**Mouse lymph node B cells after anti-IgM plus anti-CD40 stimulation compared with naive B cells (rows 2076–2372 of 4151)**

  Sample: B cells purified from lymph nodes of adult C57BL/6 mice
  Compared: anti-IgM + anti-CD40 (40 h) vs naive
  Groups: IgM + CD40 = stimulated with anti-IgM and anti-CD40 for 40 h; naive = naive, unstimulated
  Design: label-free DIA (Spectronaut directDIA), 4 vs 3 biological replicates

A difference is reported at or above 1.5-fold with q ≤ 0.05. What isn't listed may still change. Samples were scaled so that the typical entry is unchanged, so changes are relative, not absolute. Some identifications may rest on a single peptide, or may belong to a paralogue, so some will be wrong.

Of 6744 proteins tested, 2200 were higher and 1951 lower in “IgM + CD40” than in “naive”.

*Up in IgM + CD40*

| gene name | protein name | fold change |
| --- | --- | --- |
| Sqstm1 | Sequestosome-1 | 2.7-fold |
| Nptn | Neuroplastin | 2.7-fold |
| Chd1 | Chromodomain-helicase-DNA-binding protein 1 | 2.7-fold |
| Eif2a | Eukaryotic translation initiation factor 2A | 2.7-fold |
| Yme1l1 | ATP-dependent zinc metalloprotease YME1L1 | 2.7-fold |
| Rpl18a | Large ribosomal subunit protein eL20 | 2.7-fold |
| Fxr2 | RNA-binding protein FXR2 | 2.7-fold |
| Dhx37 | Q6DEAH (Asp-Glu-Ala-His) box polypeptide 37 | 2.7-fold |
| Eef2 | Elongation factor 2 | 2.7-fold |
| Prmt3 | Protein arginine N-methyltransferase 3 | 2.7-fold |
| Riok3 | Serine/threonine-protein kinase RIO3 | 2.7-fold |
| Rpl23a | Large ribosomal subunit protein uL23 | 2.7-fold |
| Cul2 | Cullin-2 | 2.7-fold |
| Igtp | Immunity-related GTPase family M protein 3 | 2.7-fold |
| Mrps2 | Small ribosomal subunit protein uS2m | 2.7-fold |
| Rab3d | Ras-related protein Rab-3D | 2.7-fold |
| Rpl10a | Large ribosomal subunit protein uL1 | 2.7-fold |
| Rfc5 | Replication factor C subunit 5 | 2.7-fold |
| Mrpl44 | Large ribosomal subunit protein mL44 | 2.7-fold |
| Zfp36l1 | mRNA decay activator protein ZFP36L1 | 2.7-fold |
| Pih1d1 | PIH1 domain-containing protein 1 | 2.7-fold |
| Eif2b5 | Translation initiation factor eIF2B subunit epsilon | 2.7-fold |
| Rdh11 | Retinol dehydrogenase 11 | 2.7-fold |
| Mrpl12 | Large ribosomal subunit protein bL12m | 2.7-fold |
| Yipf3 | Protein YIPF3 | 2.7-fold |
| Mterf3 | Transcription termination factor 3, mitochondrial | 2.7-fold |
| Ppp1r14b | Protein phosphatase 1 regulatory subunit 14B | 2.7-fold |
| Tmco4 | Transmembrane and coiled-coil domain-containing protein 4 | 2.7-fold |
| Ccdc86 | Coiled-coil domain-containing protein 86 | 2.7-fold |
| Mtmr4 | Phosphatidylinositol-3,5-bisphosphate 3-phosphatase MTMR4 | 2.7-fold |
| Sepsecs | O-phosphoseryl-tRNA(Sec) selenium transferase | 2.7-fold |
| Atrip | ATR-interacting protein | 2.7-fold |
| Phlpp2 | PH domain leucine-rich repeat-containing protein phosphatase 2 | 2.7-fold |
| Psmg3 | Proteasome assembly chaperone 3 | 2.7-fold |
| Rack1 | Small ribosomal subunit protein RACK1 | 2.7-fold |
| Pitrm1 | Presequence protease, mitochondrial | 2.7-fold |
| Tdrd3 | Tudor domain-containing protein 3 | 2.7-fold |
| Bag6 | Large proline-rich protein BAG6 | 2.7-fold |
| Tma16 | Translation machinery-associated protein 16 | 2.7-fold |
| Usp18 | Ubl carboxyl-terminal hydrolase 18 | 2.7-fold |
| Cnbp | CCHC-type zinc finger nucleic acid binding protein | 2.7-fold |
| Dennd11 | DENN domain-containing protein 11 | 2.7-fold |
| Rps16 | Small ribosomal subunit protein uS9 | 2.7-fold |
| Dph6 | Diphthine--ammonia ligase | 2.7-fold |
| Banf1 | Barrier-to-autointegration factor | 2.6-fold |
| Pdcl3 | Phosducin-like protein 3 | 2.6-fold |
| Clic4 | Chloride intracellular channel protein 4 | 2.6-fold |
| Eif3c | Eukaryotic translation initiation factor 3 subunit C | 2.6-fold |
| Mrpl18 | Large ribosomal subunit protein uL18m | 2.6-fold |
| Rps10 | Small ribosomal subunit protein eS10 | 2.6-fold |
| Ubap2l | Ubiquitin-associated protein 2-like | 2.6-fold |
| Katnb1 | Katanin p80 WD40 repeat-containing subunit B1 | 2.6-fold |
| Rpl6 | Large ribosomal subunit protein eL6 | 2.6-fold |
| Trmt2a | tRNA (uracil-5-)-methyltransferase homolog A | 2.6-fold |
| Atp1a1 | Sodium/potassium-transporting ATPase subunit alpha-1 | 2.6-fold |
| Trap1 | Heat shock protein 75 kDa, mitochondrial | 2.6-fold |
| Rps25 | Small ribosomal subunit protein eS25 | 2.6-fold |
| Cox16 | Cytochrome c oxidase assembly protein COX16 homolog, mitochondrial | 2.6-fold |
| Rcc1l | RCC1-like G exchanging factor-like protein | 2.6-fold |
| Txnip | Thioredoxin-interacting protein | 2.6-fold |
| Ercc6 | DNA excision repair protein ERCC-6 | 2.6-fold |
| Ncl | Nucleolin | 2.6-fold |
| Pnpla8 | Calcium-independent phospholipase A2-gamma | 2.6-fold |
| Cdc26 | Anaphase-promoting complex subunit CDC26 | 2.6-fold |
| Rfc4 | Replication factor C subunit 4 | 2.6-fold |
| Ciao2b | Cytosolic iron-sulfur assembly component 2B | 2.6-fold |
| Dicer1 | Endoribonuclease Dicer | 2.6-fold |
| Kdm2b | Lysine-specific demethylase 2B | 2.6-fold |
| Npc2 | NPC intracellular cholesterol transporter 2 | 2.6-fold |
| Tmprss13 | Transmembrane protease serine 13 | 2.6-fold |
| Nasp | Nuclear autoantigenic sperm protein | 2.6-fold |
| Impa2 | Inositol monophosphatase 2 | 2.6-fold |
| Smcr8 | Guanine nucleotide exchange protein SMCR8 | 2.6-fold |
| Rbbp7 | Histone-binding protein RBBP7 | 2.6-fold |
| Ctsb | Cathepsin B | 2.6-fold |
| Rps4x | Small ribosomal subunit protein eS4 | 2.6-fold |
| Eif4enif1 | Eukaryotic translation initiation factor 4E transporter | 2.6-fold |
| Elp6 | Elongator complex protein 6 | 2.6-fold |
| Ecd | Protein ecdysoneless homolog | 2.6-fold |
| Tmem165 | Putative divalent cation/proton antiporter TMEM165 | 2.6-fold |
| Mvk | Mevalonate kinase | 2.6-fold |
| Pwp1 | Periodic tryptophan protein 1 homolog | 2.6-fold |
| Zdhhc13 | Palmitoyltransferase ZDHHC13 | 2.6-fold |
| Rabepk | Rab9 effector protein with kelch motifs | 2.6-fold |
| Aamp | J3Angio-associated migratory protein | 2.6-fold |
| Nubp1 | Cytosolic Fe-S cluster assembly factor NUBP1 | 2.6-fold |
| R3hdm1 | B9R3hdm1 protein | 2.6-fold |
| Rrp12 | RRP12-like protein | 2.6-fold |
| Rel | Proto-oncogene c-Rel | 2.6-fold |
| Rpl35a | Large ribosomal subunit protein eL33 | 2.6-fold |
| Wdr43 | WD repeat-containing protein 43 | 2.6-fold |
| Ankrd46 | Ankyrin repeat domain-containing protein 46 | 2.6-fold |
| Hspbp1 | Hsp70-binding protein 1 | 2.6-fold |
| Poc1a | POC1 centriolar protein homolog A | 2.6-fold |
| Gspt1 | Eukaryotic peptide chain release factor GTP-binding subunit ERF3A | 2.6-fold |
| Acat2 | Acetyl-CoA acetyltransferase, cytosolic | 2.6-fold |
| Kars1 | Lysine--tRNA ligase | 2.6-fold |
| Polr3h | DNA-directed RNA polymerase III subunit RPC8 | 2.6-fold |
| Pabpc1 | Polyadenylate-binding protein 1 | 2.6-fold |
| Map1lc3b | Microtubule-associated protein 1 light chain 3 beta | 2.6-fold |
| Asf1a | Histone chaperone ASF1A | 2.6-fold |
| Eif3h | Eukaryotic translation initiation factor 3 subunit H | 2.6-fold |
| Lmf2 | Lipase maturation factor 2 | 2.6-fold |
| Ube2b | Ubiquitin-conjugating enzyme E2 B | 2.6-fold |
| Rpl36 | Large ribosomal subunit protein eL36 | 2.6-fold |
| Asnsd1 | Asparagine synthetase domain-containing protein 1 | 2.6-fold |
| Cct4 | T-complex protein 1 subunit delta | 2.5-fold |
| Pfdn4 | E9Q6Prefoldin subunit 4 | 2.5-fold |
| Dnajc1 | DnaJ homolog subfamily C member 1 | 2.5-fold |
| Fkbp4 | Peptidyl-prolyl cis-trans isomerase FKBP4 | 2.5-fold |
| Rpl21 | Large ribosomal subunit protein eL21 | 2.5-fold |
| Psmg1 | Proteasome assembly chaperone 1 | 2.5-fold |
| Med27 | Mediator of RNA polymerase II transcription subunit 27 | 2.5-fold |
| Tpm1 | Tropomyosin alpha-1 chain | 2.5-fold |
| Lsg1 | Large subunit GTPase 1 homolog | 2.5-fold |
| Rps18 | Small ribosomal subunit protein uS13 | 2.5-fold |
| Cct6a | T-complex protein 1 subunit zeta | 2.5-fold |
| Nudt9 | ADP-ribose pyrophosphatase, mitochondrial | 2.5-fold |
| Rb1 | Retinoblastoma-associated protein | 2.5-fold |
| Cct8 | T-complex protein 1 subunit theta | 2.5-fold |
| Pusl1 | tRNA pseudouridine synthase-like 1 | 2.5-fold |
| Mrpl13 | Large ribosomal subunit protein uL13m | 2.5-fold |
| Nol8 | Nucleolar protein 8 | 2.5-fold |
| Eif3m | Eukaryotic translation initiation factor 3 subunit M | 2.5-fold |
| Ankle2 | Ankyrin repeat and LEM domain-containing protein 2 | 2.5-fold |
| Bst2 | Bone marrow stromal antigen 2 | 2.5-fold |
| Ighg1 | Ig gamma-1 chain C region secreted form | 2.5-fold |
| Lactb2 | Endoribonuclease LACTB2 | 2.5-fold |
| Cct3 | T-complex protein 1 subunit gamma | 2.5-fold |
| Galk1 | Galactokinase | 2.5-fold |
| Stambp | STAM-binding protein | 2.5-fold |
| Dph1 | 2-(3-amino-3-carboxypropyl)histidine synthase subunit 1 | 2.5-fold |
| Rps13 | Small ribosomal subunit protein uS15 | 2.5-fold |
| Uba52 | Ubiquitin-ribosomal protein eL40 fusion protein | 2.5-fold |
| Nab2 | NGFI-A-binding protein 2 | 2.5-fold |
| Get4 | Golgi to ER traffic protein 4 homolog | 2.5-fold |
| Prkar2a | cAMP-dependent protein kinase type II-alpha regulatory subunit | 2.5-fold |
| Pop1 | Q8Processing of 1, ribonuclease P/MRP family, (S. cerevisiae) | 2.5-fold |
| Ogfod3 | 2-oxoglutarate and iron-dependent oxygenase domain-containing protein 3 | 2.5-fold |
| Tbce | Tubulin-specific chaperone E | 2.5-fold |
| Aimp1 | Aminoacyl tRNA synthase complex-interacting multifunctional protein 1 | 2.5-fold |
| Yipf5 | Protein YIPF5 | 2.5-fold |
| Ythdf2 | YTH domain-containing family protein 2 | 2.5-fold |
| Eif5a | Eukaryotic translation initiation factor 5A-1 | 2.5-fold |
| Rgs10 | Regulator of G-protein signaling 10 | 2.5-fold |
| Septin2 | Septin-2 | 2.5-fold |
| Dcaf13 | DDB1- and CUL4-associated factor 13 | 2.5-fold |
| Galnt12 | Polypeptide N-acetylgalactosaminyltransferase 12 | 2.5-fold |

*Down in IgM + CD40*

| gene | protein name | fold change |
| --- | --- | --- |
| Thap12 | 52 kDa repressor of the inhibitor of the protein kinase | 2.6-fold |
| Spice1 | Spindle and centriole-associated protein 1 | 2.6-fold |
| Snrnp35 | U11/U12 small nuclear ribonucleoprotein 35 kDa protein | 2.6-fold |
| Hmgxb4 | Q80HMG box domain containing 4 | 2.6-fold |
| Selenbp1 | Methanethiol oxidase | 2.6-fold |
| Washc4 | WASH complex subunit 4 | 2.6-fold |
| Fam133b | Protein FAM133B | 2.6-fold |
| Zdhhc18 | Palmitoyltransferase ZDHHC18 | 2.6-fold |
| Fbxl20 | F-box/LRR-repeat protein 20 | 2.6-fold |
| Ethe1 | Persulfide dioxygenase ETHE1, mitochondrial | 2.6-fold |
| Pax5 | Paired box protein Pax-5 | 2.6-fold |
| Bcl11a | BCL11 transcription factor A | 2.6-fold |
| Pacs1 | Phosphofurin acidic cluster sorting protein 1 | 2.6-fold |
| Plekho1 | Pleckstrin homology domain-containing family O member 1 | 2.6-fold |
| Eml2 | Echinoderm microtubule-associated protein-like 2 | 2.6-fold |
| Mccc2 | Methylcrotonoyl-CoA carboxylase beta chain, mitochondrial | 2.6-fold |
| Evi2b | Protein EVI2B | 2.6-fold |
| Lyn | Tyrosine-protein kinase Lyn | 2.5-fold |
| Mettl14 | N(6)-adenosine-methyltransferase non-catalytic subunit METTL14 | 2.5-fold |
| Ikbkb | Inhibitor of nuclear factor kappa-B kinase subunit beta | 2.5-fold |
| Tmub1 | Transmembrane and ubiquitin-like domain-containing protein 1 | 2.5-fold |
| Ap1s3 | AP-1 complex subunit sigma-3 | 2.5-fold |
| Ap5z1 | AP-5 complex subunit zeta-1 | 2.5-fold |
| Ppil4 | Peptidyl-prolyl cis-trans isomerase-like 4 | 2.5-fold |
| Rab19 | Ras-related protein Rab-19 | 2.5-fold |
| Zmynd8 | A2Zinc finger, MYND-type containing 8 | 2.5-fold |
| Wdr59 | GATOR2 complex protein WDR59 | 2.5-fold |
| Aff4 | AF4/FMR2 family member 4 | 2.5-fold |
| Vps33a | Vacuolar protein sorting-associated protein 33A | 2.5-fold |
| Pip4p2 | Type 2 phosphatidylinositol 4,5-bisphosphate 4-phosphatase | 2.5-fold |
| Gmeb1 | Glucocorticoid modulatory element-binding protein 1 | 2.5-fold |
| Chkb | Choline/ethanolamine kinase | 2.5-fold |
| Aida | Axin interactor, dorsalization-associated protein | 2.5-fold |
| Mtrfr | Mitochondrial translation release factor in rescue | 2.5-fold |
| Aldh6a1 | Methylmalonate-semialdehyde/malonate-semialdehyde dehydrogenase [acylating], mitochondrial | 2.5-fold |
| Lrrfip2 | Leucine-rich repeat flightless-interacting protein 2 | 2.5-fold |
| Mrps25 | Small ribosomal subunit protein mS25 | 2.5-fold |
| Cmtr1 | Cap-specific mRNA (nucleoside-2'-O-)-methyltransferase 1 | 2.5-fold |
| Def6 | Differentially expressed in FDCP 6 | 2.5-fold |
| Ptdss1 | Phosphatidylserine synthase 1 | 2.5-fold |
| Nfya | Nuclear transcription factor Y subunit alpha | 2.5-fold |
| Esyt1 | Extended synaptotagmin-1 | 2.5-fold |
| Igkv9-120 | Immunoglobulin kappa chain variable 9-120 | 2.5-fold |
| Sin3b | Paired amphipathic helix protein Sin3b | 2.5-fold |
| Rcn2 | Reticulocalbin-2 | 2.5-fold |
| Brpf1 | Peregrin | 2.5-fold |
| Lancl1 | Glutathione S-transferase LANCL1 | 2.5-fold |
| Cmpk1 | UMP-CMP kinase | 2.5-fold |
| Vars2 | Valine--tRNA ligase, mitochondrial | 2.5-fold |
| Usf1 | Upstream stimulatory factor 1 | 2.5-fold |
| Atg2a | Autophagy-related protein 2 homolog A | 2.5-fold |
| Plcl2 | Inactive phospholipase C-like protein 2 | 2.5-fold |
| Rb1cc1 | RB1-inducible coiled-coil protein 1 | 2.5-fold |
| Emsy | BRCA2-interacting transcriptional repressor EMSY | 2.5-fold |
| Pou2f2 | POU domain, class 2, transcription factor 2 | 2.5-fold |
| Crlf3 | Cytokine receptor-like factor 3 | 2.5-fold |
| Traf5 | TNF receptor-associated factor 5 | 2.5-fold |
| Rhog | Rho-related GTP-binding protein RhoG | 2.5-fold |
| Pdlim7 | PDZ and LIM domain protein 7 | 2.5-fold |
| Sun1 | SUN domain-containing protein 1 | 2.5-fold |
| Tmem245 | Transmembrane protein 245 | 2.5-fold |
| Icam2 | Intercellular adhesion molecule 2 | 2.5-fold |
| Ciz1 | A2CDKN1A interacting zinc finger protein 1 | 2.5-fold |
| Plpbp | Pyridoxal phosphate homeostasis protein | 2.5-fold |
| Uprt | Uracil phosphoribosyltransferase homolog | 2.5-fold |
| Capn2 | Calpain-2 catalytic subunit | 2.5-fold |
| Mnt | Max-binding protein MNT | 2.5-fold |
| Ctps2 | CTP synthase 2 | 2.5-fold |
| Uba5 | Ubiquitin-like modifier-activating enzyme 5 | 2.4-fold |
| Map3k8 | Mitogen-activated protein kinase kinase kinase 8 | 2.4-fold |
| Vps26c | Vacuolar protein sorting-associated protein 26C | 2.4-fold |
| Hacl1 | 2-hydroxyacyl-CoA lyase 1 | 2.4-fold |
| Phykpl | 5-phosphohydroxy-L-lysine phospho-lyase | 2.4-fold |
| Cyfip2 | Cytoplasmic FMR1-interacting protein 2 | 2.4-fold |
| Mafk | Transcription factor MafK | 2.4-fold |
| Sap130 | Histone deacetylase complex subunit SAP130 | 2.4-fold |
| Hmgcl | Hydroxymethylglutaryl-CoA lyase, mitochondrial | 2.4-fold |
| Cep350 | Centrosome-associated protein 350 | 2.4-fold |
| Grk6 | G protein-coupled receptor kinase 6 | 2.4-fold |
| Terf2ip | Telomeric repeat-binding factor 2-interacting protein 1 | 2.4-fold |
| Vps8 | Vacuolar protein sorting-associated protein 8 homolog | 2.4-fold |
| Acap1 | Arf-GAP with coiled-coil, ANK repeat and PH domain-containing protein 1 | 2.4-fold |
| Leng8 | Leukocyte receptor cluster member 8 homolog | 2.4-fold |
| Fam98c | E9Family with sequence similarity 98, member C | 2.4-fold |
| Pakap | PALM2-AKAP2 fusion protein | 2.4-fold |
| Hsf1 | Heat shock factor protein 1 | 2.4-fold |
| Sp3 | Transcription factor Sp3 | 2.4-fold |
| Bcl3 | B-cell lymphoma 3 protein homolog | 2.4-fold |
| Lgals9 | Galectin-9 | 2.4-fold |
| Papss1 | Bifunctional 3'-phosphoadenosine 5'-phosphosulfate synthase 1 | 2.4-fold |
| Zdbf2 | DBF4-type zinc finger-containing protein 2 homolog | 2.4-fold |
| Q9D937 | Uncharacterized protein C11orf98 homolog | 2.4-fold |
| Thap11 | THAP domain-containing protein 11 | 2.4-fold |
| Ikzf5 | Zinc finger protein Pegasus | 2.4-fold |
| Cpt2 | Carnitine O-palmitoyltransferase 2, mitochondrial | 2.4-fold |
| Lypla2 | Acyl-protein thioesterase 2 | 2.4-fold |
| Acox3 | Peroxisomal acyl-coenzyme A oxidase 3 | 2.4-fold |
| Dr1 | Protein Dr1 | 2.4-fold |
| Rab29 | Ras-related protein Rab-7L1 | 2.4-fold |
| Rad23a | UV excision repair protein RAD23 homolog A | 2.4-fold |
| Hps5 | BLOC-2 complex member HPS5 | 2.4-fold |
| Strn | Striatin | 2.4-fold |
| Zzef1 | Zinc finger ZZ-type and EF-hand domain-containing protein 1 | 2.4-fold |
| Rab1b | Ras-related protein Rab-1B | 2.4-fold |
| Rdx | Radixin | 2.4-fold |
| Kdsr | 3-ketodihydrosphingosine reductase | 2.4-fold |
| Polm | DNA-directed DNA/RNA polymerase mu | 2.4-fold |
| Prorsd1 | Prolyl-tRNA synthetase associated domain-containing protein 1 | 2.4-fold |
| Mterf2 | Transcription termination factor 2, mitochondrial | 2.4-fold |
| Nfkbib | NF-kappa-B inhibitor beta | 2.4-fold |
| Cblb | E3 ubiquitin-protein ligase CBL-B | 2.4-fold |
| Cdk5rap2 | CDK5 regulatory subunit-associated protein 2 | 2.4-fold |
| Dgkz | Diacylglycerol kinase zeta | 2.4-fold |
| Hcfc2 | Host cell factor 2 | 2.4-fold |
| Pds5b | Sister chromatid cohesion protein PDS5 homolog B | 2.4-fold |
| Pank2 | Pantothenate kinase 2, mitochondrial | 2.4-fold |
| Nadsyn1 | Glutamine-dependent NAD(+) synthetase | 2.4-fold |
| Dock11 | Dedicator of cytokinesis protein 11 | 2.4-fold |
| Cast | Calpastatin | 2.4-fold |
| Mettl26 | Methyltransferase-like 26 | 2.4-fold |
| Dcps | m7GpppX diphosphatase | 2.4-fold |
| Dus3l | tRNA-dihydrouridine(47) synthase [NAD(P)(+)]-like | 2.3-fold |
| Dennd5b | DENN domain-containing protein 5B | 2.3-fold |
| Rhoa | Transforming protein RhoA | 2.3-fold |
| Nsun6 | tRNA (cytosine(72)-C(5))-methyltransferase NSUN6 | 2.3-fold |
| Micall1 | MICAL-like protein 1 | 2.3-fold |
| Prpf38b | Pre-mRNA-splicing factor 38B | 2.3-fold |
| Sccpdh | Saccharopine dehydrogenase-like oxidoreductase | 2.3-fold |
| Utp23 | rRNA-processing protein UTP23 homolog | 2.3-fold |
| Banp | Protein BANP | 2.3-fold |
| Apmap | Adipocyte plasma membrane-associated protein | 2.3-fold |
| Snx2 | Sorting nexin-2 | 2.3-fold |
| Ercc4 | DNA repair endonuclease XPF | 2.3-fold |
| Capn1 | Calpain-1 catalytic subunit | 2.3-fold |
| Uggt1 | UDP-glucose:glycoprotein glucosyltransferase 1 | 2.3-fold |
| Glud1 | Glutamate dehydrogenase 1, mitochondrial | 2.3-fold |
| Tex264 | Testis-expressed protein 264 homolog | 2.3-fold |
| Irf2bpl | Probable E3 ubiquitin-protein ligase IRF2BPL | 2.3-fold |
| Whr1 | Winged helix repair factor 1 | 2.3-fold |
| P01636 | Ig kappa chain V-V region MOPC 149 | 2.3-fold |
| Zyx | Zyxin | 2.3-fold |
| Eif1b | Eukaryotic translation initiation factor 1b | 2.3-fold |
| Ggct | Gamma-glutamylcyclotransferase | 2.3-fold |
| Ak3 | GTP:AMP phosphotransferase AK3, mitochondrial | 2.3-fold |
| Wipf1 | WAS/WASL-interacting protein family member 1 | 2.3-fold |
| Mboat7 | Membrane-bound acylglycerophosphatidylinositol O-acyltransferase MBOAT7 | 2.3-fold |
| Gpd2 | Glycerol-3-phosphate dehydrogenase, mitochondrial | 2.3-fold |
| Uchl1 | Ubiquitin carboxyl-terminal hydrolase isozyme L1 | 2.3-fold |
| Btk | Tyrosine-protein kinase BTK | 2.3-fold |